## Mitochondrial amidoxime reducing component 2 (MTARC2) in Homo sapiens (entries 1 to 192 of 384)

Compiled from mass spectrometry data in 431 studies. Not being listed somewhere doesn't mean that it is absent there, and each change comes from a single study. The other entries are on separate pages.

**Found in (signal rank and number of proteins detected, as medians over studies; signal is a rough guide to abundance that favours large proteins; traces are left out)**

- middle temporal gyrus	no. 170 of 3200 (1 study)
- sensorimotor cortex	no. 180 of 3200 (1 study)
- hepatocytes	no. 200 of 3500 (7 studies, 170 to 410)
- primary hepatocytes	no. 310 of 4900 (3 studies, 220 to 400)
- liver spheroids	no. 300 of 3700 (2 studies, 190 to 400)
- jejunal enterocytes	no. 390 of 6200 (1 study)
- kidney cortex	no. 400 of 4600 (2 studies, 250 to 540)
- kidney tubulointerstitium	no. 490 of 6800 (1 study)
- liver	no. 410 of 4700 (21 studies, middle half 330 to 470)
- kidney	no. 430 of 2700 (10 studies, middle half 210 to 580)
- jejunal mucosa	no. 760 of 6400 (1 study)
- tubulointerstitium	no. 360 of 1300 (1 study)
- kidney tubules	no. 730 of 5000 (1 study)
- heart left ventricle	no. 720 of 4300 (4 studies, 610 to 1600)
- hepatocyte spheroids	no. 640 of 3200 (3 studies, 290 to 1000)
- bile duct	no. 790 of 4600 (1 study)
- thoracic aorta	no. 1000 of 6800 (1 study)
- iPSC-derived cardioids	no. 930 of 4600 (1 study)
- exocrine pancreas	no. 1100 of 5800 (2 studies, 940 to 1300)
- pancreas	no. 1000 of 4500 (5 studies, 510 to 1200)
- myocardium	no. 800 of 2800 (1 study)
- diffuse intrinsic pontine glioma cells	no. 880 of 3300 (1 study)
- temporal artery	no. 1000 of 4200 (1 study)
- exocrine pancreas parenchyma	no. 790 of 2500 (1 study)
- prefrontal cortex	no. 1600 of 8500 (1 study)
- heart	no. 1000 of 3500 (4 studies, 720 to 1900)
- right atrial appendage	no. 1100 of 3900 (1 study)
- HepaRG cells	no. 820 of 2200 (3 studies, 750 to 940)
- olfactory bulb	no. 1000 of 3300 (1 study)
- ovary	no. 1100 of 3600 (2 studies, 860 to 1300)
- left ventricle	no. 1300 of 5000 (5 studies, 970 to 1600)
- metastatic pancreatic ductal adenocarcinoma tumor	no. 1500 of 7000 (1 study)
- interventricular septum	no. 1400 of 5400 (1 study)
- anterior lens capsule	no. 1400 of 5500 (1 study)
- entorhinal cortex	no. 1300 of 4800 (1 study)
- right atrium	no. 1400 of 5200 (2 studies)
- perirhinal cortex	no. 1300 of 4900 (1 study)
- adrenal medulla	no. 980 of 2400 (1 study)
- skeletal muscle fibers	no. 850 of 1800 (2 studies, 330 to 1400)
- synovial membrane	no. 1700 of 7000 (1 study)
- left atrium	no. 1500 of 5300 (1 study)
- proximal tubular epithelial cells	no. 1600 of 6400 (1 study)
- temporal cortex	no. 1400 of 4800 (2 studies, 1400 to 1500)
- nasal mucosa	no. 1300 of 4000 (1 study)
- left ventricle myocardium	no. 1100 of 2700 (2 studies, 1000 to 1200)
- intestine	no. 960 of 2200 (1 study)
- right ventricle myocardium	no. 1100 of 2600 (1 study)
- patient-derived tumoroids	no. 1700 of 6600 (1 study)
- colon goblet cells	no. 1700 of 6800 (1 study)
- LNCaP cells	no. 1700 of 6400 (4 studies, 1500 to 2500)
- terminal ileum	no. 830 of 1500 (1 study)
- adrenal gland	no. 1700 of 6300 (3 studies, 1200 to 1900)
- hippocampal graft (Homo sapiens with Mus musculus)	no. 1900 of 7600 (1 study)
- intestinal organoid monolayers (Homo sapiens with microbial community)	no. 1700 of 6300 (1 study)
- carotid atherosclerotic plaque	no. 1500 of 4400 (1 study)
- pancreatic islets	no. 1700 of 5800 (2 studies, 760 to 2600)
- thyroid	no. 1000 of 2100 (2 studies, 900 to 1100)
- induced hepatocytes	no. 1700 of 5900 (1 study)
- visceral adipose tissue	no. 1100 of 2300 (1 study)
- glomerulus	no. 1200 of 2900 (2 studies, 1100 to 1300)
- lung	no. 1600 of 4600 (6 studies, 1100 to 3000)
- CA1 region of hippocampus	no. 1700 of 5300 (1 study)
- GSC456 glioblastoma stem cells	no. 1900 of 7000 (1 study)
- liver metastasis	no. 1900 of 7000 (1 study)
- breast	no. 1800 of 5900 (3 studies, 1500 to 2700)
- ileum	no. 1400 of 3500 (1 study)
- motor cortex	no. 1300 of 3000 (1 study)
- neuroepithelial stem cells	no. 1300 of 3200 (1 study)
- valve interstitial cells	no. 2100 of 7600 (1 study)
- aortic valve	no. 1500 of 3800 (1 study)
- stem cell-derived cardiomyocyte aggregates	no. 1500 of 4000 (1 study)
- white matter	no. 1800 of 5200 (2 studies, 1200 to 2400)
- occipital artery	no. 1600 of 4200 (1 study)
- PEO1 cells	no. 2000 of 6300 (1 study)
- occipital cortex	no. 1600 of 3800 (1 study)
- retinal pigment epithelium	no. 2200 of 7100 (1 study)
- cerebral cortex	no. 1900 of 5500 (5 studies, 1000 to 2100)
- craniopharyngioma	no. 1600 of 3600 (1 study)
- duodenum	no. 1000 of 1500 (1 study)
- melanoma	no. 2300 of 7300 (1 study)
- T47D cells	no. 2000 of 5600 (5 studies, 1700 to 3100)
- appendix	no. 1200 of 2000 (1 study)
- LNCaP AI cells	no. 2200 of 6700 (1 study)
- rectal cancer	no. 1700 of 4000 (1 study)
- ovarian tumor	no. 2300 of 7300 (3 studies, 1800 to 3900)
- hippocampus	no. 1900 of 4800 (3 studies, 1600 to 2200)
- articular chondrocytes	no. 2300 of 7200 (1 study)
- breast tumor	no. 1900 of 4600 (3 studies, 1100 to 2000)
- testis	no. 2100 of 5700 (1 study)
- granulosa cells	no. 1600 of 3400 (3 studies, 1300 to 2800)
- femoral artery	no. 1700 of 3600 (1 study)
- MDA-MB-415 cells	no. 1800 of 4000 (1 study)
- SNU-423 cells	no. 2400 of 6600 (1 study)
- cerebral organoids	no. 2300 of 6300 (2 studies, 2100 to 2500)
- premotor cortex	no. 1800 of 3700 (1 study)
- pancreatic tumor	no. 2600 of 8200 (2 studies, 1600 to 3600)
- subcutaneous adipose tissue	no. 1800 of 3900 (2 studies, 1300 to 2300)
- parietal cortex	no. 1800 of 3700 (1 study)
- cardiac microtissue	no. 1700 of 3300 (1 study)
- midbrain organoids	no. 2400 of 6300 (1 study)
- blood	no. 1700 of 3400 (1 study)
- thrombus	no. 1400 of 2300 (1 study)
- kidney organoids	no. 1900 of 4200 (1 study)
- skeletal muscle	no. 1700 of 3100 (6 studies, 1300 to 2000)
- frontal cortex	no. 1900 of 4100 (3 studies, 1800 to 2500)
- olfactory mucosa	no. 1700 of 3300 (1 study)
- brain	no. 2100 of 4900 (4 studies, 780 to 2400)
- colon mucosa	no. 2000 of 4200 (3 studies, 1800 to 2100)
- jejunal enteroids	no. 2500 of 6700 (1 study)
- transplanted colon organoids	no. 2100 of 4700 (1 study)
- soleus muscle	no. 2100 of 4700 (2 studies, 510 to 3600)
- brainstem	no. 1900 of 4000 (1 study)
- renal proximal tubular epithelial cells (Homo sapiens with BK polyomavirus)	no. 2400 of 6400 (1 study)
- renal proximal tubular epithelial cells	no. 2400 of 6400 (1 study)
- intestinal epithelial cell monolayers	no. 2300 of 5500 (1 study)
- substantia nigra	no. 2200 of 5000 (2 studies, 2100 to 2200)
- colorectal tumor	no. 3100 of 10000 (1 study)
- Purkinje cells	no. 1800 of 3400 (1 study)
- enteroids	no. 2500 of 6300 (1 study)
- endometrium	no. 2000 of 4000 (1 study)
- pancreatic stroma	no. 2300 of 5300 (1 study)
- lung tumor	no. 2600 of 6600 (3 studies, 2500 to 4200)
- paraganglioma	no. 1900 of 3500 (1 study)
- breast cell lines	no. 1600 of 2300 (1 study)
- placental villi	no. 1800 of 3200 (1 study)
- PC-3 cells	no. 2800 of 7200 (4 studies, 1900 to 4500)
- mammary xenograft tumor (Homo sapiens with Mus musculus)	no. 3000 of 8100 (1 study)
- iris	no. 1700 of 2800 (1 study)
- Hep3B2.1-7 cells	no. 2700 of 6600 (1 study)
- OV231 cells	no. 2800 of 7200 (1 study)
- placental villi (Homo sapiens with Zika virus)	no. 1900 of 3200 (1 study)
- ovarian carcinoma	no. 2200 of 4400 (1 study)
- muscle-tendon tissue	no. 1900 of 3000 (1 study)
- HCC1937 cells	no. 2200 of 4100 (1 study)
- EA.hy926 cells	no. 3000 of 7900 (2 studies, 2400 to 3700)
- honeycomb cyst airway	no. 2000 of 3500 (1 study)
- iPSC-derived cardiomyocytes	no. 2800 of 6500 (3 studies, 1600 to 3900)
- esophagus	no. 2700 of 5900 (2 studies, 1700 to 3800)
- tumor	no. 2800 of 6200 (1 study)
- thyroid gland	no. 2300 of 4100 (2 studies, 1900 to 2600)
- glioblastoma cells	no. 3000 of 7200 (3 studies, 1500 to 5700)
- DAOY cells	no. 2800 of 5900 (2 studies, 2300 to 3300)
- KM12 cells	no. 3000 of 6700 (1 study)
- KYSE-270 cells	no. 3300 of 8300 (1 study)
- A549-hACE2 cells	no. 3000 of 6700 (1 study)
- 22Rv1 cells	no. 3100 of 7300 (1 study)
- temporal lobe	no. 2300 of 3800 (1 study)
- skin tumor	no. 3000 of 6500 (1 study)
- prostate cancer organoids	no. 3100 of 7100 (1 study)
- cardiac organoids	no. 2700 of 5200 (2 studies, 1800 to 3700)
- Flp-In T-REx 293 cells	no. 3400 of 8300 (1 study)
- A549-hACE2 cells (Homo sapiens with Severe acute respiratory syndrome coronavirus 2)	no. 3100 of 6700 (1 study)
- colon submucosa/wall	no. 2100 of 3000 (1 study)
- OVCAR-3 cells	no. 3500 of 8700 (2 studies, 2600 to 4500)
- SW1463 cells	no. 3600 of 8600 (1 study)
- umbilical vein endothelial cells	no. 3000 of 5900 (3 studies, 2700 to 4400)
- medulloblastoma	no. 3500 of 8200 (1 study)
- medulloblastoma tumor	no. 3500 of 8300 (1 study)
- OECM-1 cells	no. 3200 of 6700 (1 study)
- NCI-H660 cells	no. 3900 of 9500 (1 study)
- colon	no. 2700 of 4400 (4 studies, 2500 to 2900)
- dentate gyrus	no. 2900 of 4900 (1 study)
- low-grade serous ovarian carcinoma cell lines	no. 3000 of 5500 (1 study)
- cerebellum	no. 2500 of 3800 (1 study)
- endothelial colony forming cells	no. 3800 of 8300 (1 study)
- MIA PaCa-2 cells	no. 3400 of 6500 (6 studies, 2100 to 4000)
- high-grade glioma	no. 2900 of 4600 (1 study)
- brain endothelial cells	no. 3900 of 8500 (1 study)
- MFM223 and MDA-MB-231 cells	no. 3500 of 6900 (1 study)
- coronary artery smooth muscle cells	no. 2700 of 4000 (1 study)
- kidney endothelial cells	no. 4000 of 8500 (1 study)
- urinary bladder	no. 2900 of 4600 (1 study)
- GP2d cells	no. 3400 of 6200 (1 study)
- synovial fibroblasts	no. 3300 of 6000 (1 study)
- blood outgrowth endothelial cells	no. 4000 of 8300 (1 study)
- iPSC-derived retinal pigment epithelium	no. 3800 of 7600 (1 study)
- astrocytes (Homo sapiens with Human immunodeficiency virus 1 with Severe acute respiratory syndrome coronavirus 2)	no. 3300 of 5600 (1 study)
- Ishikawa cells	no. 3200 of 5400 (2 studies, 2700 to 3700)
- pancreatic neuroendocrine neoplasm	no. 3700 of 7000 (1 study)
- kidney tubular epithelial cells	no. 4200 of 9200 (1 study)
- HT-29 cells	no. 4300 of 9400 (2 studies, 4100 to 4500)
- aortic endothelial cells	no. 4100 of 8600 (1 study)
- HepG2 cells	no. 3800 of 7300 (9 studies, middle half 2500 to 4600)
- glioma stem cells	no. 4200 of 8500 (2 studies, 3900 to 4400)
- induced pluripotent stem cells	no. 4000 of 7800 (7 studies, 2300 to 5500)
- lung endothelial cells	no. 4200 of 8500 (1 study)
- KM12C cells	no. 3700 of 6800 (1 study)
- Caco-2 cells (Homo sapiens with Severe acute respiratory syndrome coronavirus 2)	no. 3200 of 5100 (2 studies, 3000 to 3400)
- SW620 cells	no. 3700 of 6700 (2 studies, 3000 to 4400)
- EGI-1 cells	no. 3400 of 5800 (1 study)
- MCF10A cells	no. 3900 of 7200 (3 studies, 3700 to 4900)
- RH36 cells	no. 3000 of 4300 (1 study)